**Aldh9a1 4-trimethylaminobutyraldehyde dehydrogenase in Rattus norvegicus**

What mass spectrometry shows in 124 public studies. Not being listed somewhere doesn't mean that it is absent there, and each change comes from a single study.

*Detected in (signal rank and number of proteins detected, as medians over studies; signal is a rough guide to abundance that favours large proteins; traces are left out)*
liver: #61 of 3000 (14 studies, middle half 43 to 82)
Sertoli cells: #110 of 4400 (1 study)
liver microtissues: #52 of 880 (1 study)
primary hepatocytes: #82 of 2200 (1 study)
spermatocytes: #140 of 4300 (1 study)
kidney: #140 of 4000 (6 studies, 110 to 220)
ovary: #140 of 2400 (1 study)
kidney tubules: #240 of 5900 (1 study)
spermatids: #210 of 4200 (1 study)
PC12 cells: #200 of 3600 (3 studies, 180 to 590)
right atrium: #280 of 5700 (1 study)
left ventricle: #290 of 5400 (1 study)
colon: #170 of 1800 (1 study)
left atrium: #300 of 5600 (1 study)
ependymal cells: #140 of 1100 (1 study)
oligodendrocyte precursor cells: #260 of 3400 (1 study)
testis: #240 of 3000 (4 studies, 150 to 360)
right ventricle: #250 of 3200 (2 studies, 230 to 270)
NR8383 cells: #270 of 3700 (2 studies, 190 to 350)
cerebrospinal fluid: #140 of 990 (1 study)
NR8383 macrophages: #160 of 1300 (1 study)
heart left ventricle: #280 of 3300 (5 studies, 180 to 360)
urine: #220 of 1900 (1 study)
thymus: #320 of 3800 (1 study)
INS-1 832/13 cells: #290 of 3200 (1 study)
heart primordium: #450 of 7200 (1 study)
cerebellar white matter: #380 of 4900 (1 study)
lung: #400 of 5100 (3 studies, 220 to 530)
primitive heart tube: #480 of 7100 (1 study)
glomerulus: #450 of 6200 (1 study)
INS-1 cells: #410 of 5000 (1 study)
blood: #230 of 1400 (1 study)
lateral septum: #380 of 3800 (1 study)
heart ventricle: #290 of 2100 (1 study)
medial amygdala: #460 of 4500 (1 study)
cochlea: #320 of 2000 (1 study)
heart: #320 of 2100 (14 studies, middle half 320 to 380)
cultured neuronal cells: #560 of 6300 (1 study)
muscle: #280 of 1400 (1 study)
cerebellum molecular layer: #530 of 5100 (1 study)
R28 cells: #480 of 4200 (1 study)
prostate: #460 of 3900 (1 study)
INS-1E cells: #610 of 6300 (2 studies, 580 to 640)
spinal cord: #610 of 5500 (4 studies, 400 to 1100)
plantaris muscle: #280 of 1100 (1 study)
submandibular gland: #570 of 4700 (1 study)
skeletal muscle: #440 of 2600 (2 studies)
cardiomyocytes: #540 of 3500 (4 studies, 260 to 930)
bone marrow mesenchymal stromal cells: #790 of 7300 (1 study)
spleen: #510 of 2600 (1 study)
neurointermediate lobe of pituitary: #890 of 7400 (2 studies, 630 to 1100)
RCS cells: #600 of 3400 (1 study)
C6 cells: #360 of 1100 (2 studies, 190 to 530)
hippocampus: #730 of 4200 (10 studies, middle half 620 to 1000)
cortical neurons: #650 of 3300 (2 studies, 400 to 900)
frontal cortex: #870 of 5800 (2 studies, 500 to 1200)
cardiac fibroblasts: #640 of 2800 (1 study)
nucleus accumbens: #990 of 5900 (2 studies, 820 to 1200)
neocortex: #740 of 3300 (1 study)
tibialis anterior muscle: #330 of 640 (1 study)
gastrocnemius muscle: #270 of 400 (1 study)
astrocytes: #640 of 2200 (2 studies, 500 to 780)
brain: #790 of 3200 (9 studies, middle half 670 to 910)
bronchoalveolar lavage fluid: #300 of 470 (1 study)
retina: #390 of 690 (1 study)
medial prefrontal cortex: #1000 of 4500 (1 study)
cardiomyocyte-neuron co-culture: #790 of 2500 (1 study)
visual cortex: #700 of 1900 (1 study)
atrial cardiomyocytes: #1200 of 4400 (1 study)
skin: #500 of 780 (1 study)
spinal dorsal horn: #800 of 1700 (1 study)
cerebral cortex: #1600 of 3900 (1 study)

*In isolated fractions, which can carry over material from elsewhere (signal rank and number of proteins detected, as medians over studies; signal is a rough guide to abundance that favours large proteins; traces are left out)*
juxtamedullary renal cortex, depleted of abundant proteins: #69 of 1500 (1 study)
outer renal cortex, depleted of abundant proteins: #72 of 1500 (1 study)
INS-1E cells, cytoplasm: #320 of 6800 (1 study)
primary hepatocytes, culture medium: #120 of 720 (1 study)
cardiomyocytes, membranes and myofilaments: #190 of 1500 (1 study)
PC12 cells, culture medium: #270 of 1600 (2 studies, 220 to 330)
liver, microsomes: #570 of 5400 (1 study)
prefrontal cortex, synaptosol: #250 of 850 (1 study)
right ventricle, mitochondria: #460 of 2500 (1 study)
cultured neuronal cells, culture medium: #500 of 2900 (1 study)
hippocampus, synaptoneurosomes: #580 of 3800 (1 study)
prefrontal cortex, cytosol: #350 of 1200 (2 studies)
INS-1E cells, membranes: #1100 of 9300 (1 study)
striatum, membranes: #550 of 2400 (1 study)
L6 myoblasts, membranes: #1200 of 6200 (1 study)
frontal cortex, synaptosomes: #1300 of 6700 (1 study)

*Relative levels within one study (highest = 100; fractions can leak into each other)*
liver 100, kidney 43, testis 21, skeletal muscle 15, down to brain 7
kidney 100, testis 40, skeletal muscle 20, lung 20
liver 100, kidney 51, testis 31, brain 13
fractions of INS-1E cells: cytoplasm 100, whole 37, membranes 19, nucleus 3

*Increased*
membrane-enriched fraction of rat L6 myoblast cell line differentiated into myotubes | 3 days of differentiation vs undifferentiated myoblasts | 1.4-fold (n=3)
membrane-enriched fraction of rat L6 myoblast cell line differentiated into myotubes | 7-day myotubes vs undifferentiated myoblasts | 1.8-fold (n=3)

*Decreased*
colonic epithelial cells isolated from male Wistar Munich rats | bile acid diet (1% w/w, 10 days) vs control diet | 1.3-fold (n=5)
liver of male Sprague-Dawley rats | pork protein diet vs casein diet | 1.5-fold (n=10)
primary cells from DMBA-induced mammary tumours of female Wistar rats, expanded in culture | 3D spheroid culture vs 2D monolayer culture | 1.6-fold (n=5)

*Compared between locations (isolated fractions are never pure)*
Rattus norvegicus | brain vs liver | 7.5-fold lower (n=3)
femoral bone tissue of rats | defect callus with scaffold vs contralateral bone, diabetic rats, 21 days | 1.4-fold lower (n=4)
Rattus norvegicus INS-1E cells | cytoplasm vs total lysate | 2-fold higher (n=3)
Rattus norvegicus INS-1E cells | membrane fraction vs total lysate | 2.4-fold lower (n=3)
Rattus norvegicus INS-1E cells | nucleus vs total lysate | 10-fold lower (n=3)
Rattus norvegicus | kidney vs lung | 4.2-fold higher (n=8, technical repeats)
Rattus norvegicus | kidney vs liver | 2.1-fold lower (n=3)
Rattus norvegicus | tubules vs glomeruli, after ex vivo perifusion | 2.6-fold higher (n=3)
Rattus norvegicus | liver vs brain | 14-fold higher (n=8, technical repeats)
Rattus norvegicus | lung vs kidney | 5.4-fold lower (n=4)
Rattus norvegicus | skeletal muscle vs liver, both fresh frozen | 5.6-fold lower (n=4)
Rattus norvegicus | leg muscle vs kidney | 4.5-fold lower (n=4)
Rattus norvegicus | testis vs liver, both fresh frozen | 3.6-fold lower (n=4)
Rattus norvegicus | testis vs kidney | 2.4-fold lower (n=4)
Rattus norvegicus | testis vs liver | 3.1-fold lower (n=3)